CELE_F21D5.1 – Phosphoacetylglucosamine mutase, Caenorhabditis elegans

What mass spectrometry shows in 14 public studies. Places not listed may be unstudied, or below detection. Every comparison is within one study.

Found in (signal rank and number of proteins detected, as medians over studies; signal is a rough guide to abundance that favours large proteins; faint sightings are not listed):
  whole animal | no. 520 of 4100 (2 studies, 320 to 710)
  whole organism | no. 640 of 3800 (3 studies, 600 to 1000)
  germline | no. 300 of 720 (1 study)
  gonad | no. 710 of 2500 (1 study)
  whole body | no. 1100 of 5100 (3 studies, 800 to 1900)
  intestine | no. 780 of 2100 (1 study)
  young adult | no. 1600 of 5200 (2 studies, 1000 to 2200)
  larva | no. 2000 of 3300 (1 study)
  dauer larva | no. 2000 of 3100 (1 study)

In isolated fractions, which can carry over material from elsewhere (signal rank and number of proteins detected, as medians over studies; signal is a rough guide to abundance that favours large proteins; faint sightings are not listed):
  whole-animal lysate, insoluble fraction | no. 380 of 2700 (1 study)
  whole-animal lysate, soluble fraction | no. 840 of 4000 (1 study)

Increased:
  whole adult C. elegans worms | day 15 vs day 1 of adulthood, wild type | 1.5× (n=4)
  1-day-old adult Caenorhabditis elegans wild-type worms | cisplatin (300 ug/ml, 6 h) vs untreated | 1.9× (n=4)
  1-day-old adult Caenorhabditis elegans sek-1 mutant worms | cisplatin (300 ug/ml, 6 h) vs untreated, in sek-1 mutants | 1.5× (n=4)

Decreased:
  soluble fraction of lysate from non-synchronized hsp-17 deletion Caenorhabditis elegans heated at 37 °C | added Sip1 vs no added chaperone | 1.6× (n=4)
  insoluble fraction of lysate from non-synchronized hsp-17 deletion Caenorhabditis elegans heated at 37 °C | added Hsp16.2 vs no added chaperone | 1.5× (n=4)
  whole adult C. elegans worms | daf-2(e1370) vs wild type, both at day 15 of adulthood | 1.6× (n=4)

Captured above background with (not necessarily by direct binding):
  antiserum co-immunoprecipitations from lysate of mixed-stage Caenorhabditis elegans worms | Hsp16.2 pull-down vs pre-immune serum control, at 20 °C | 2.3× (n=3)

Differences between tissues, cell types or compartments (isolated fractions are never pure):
  Caenorhabditis elegans | gonad vs intestine, tissue pooled from five worms | 2.6× higher (n=4)
  Caenorhabditis elegans | gonad vs intestine | 13× higher (n=3)